SACM1L (SAC domain-containing protein) in Cavia porcellus

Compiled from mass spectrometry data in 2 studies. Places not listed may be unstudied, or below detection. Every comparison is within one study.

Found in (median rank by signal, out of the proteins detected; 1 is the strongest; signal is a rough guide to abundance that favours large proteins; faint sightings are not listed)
* sclera: rank 480 of 6100 (1 study)
* choroid: rank 850 of 6700 (1 study)
* retina: rank 1200 of 6600 (1 study)

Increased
* left ventricle free wall of guinea pig hearts | aortic constriction plus isoproterenol heart failure vs sham control | 1.4× (n=4)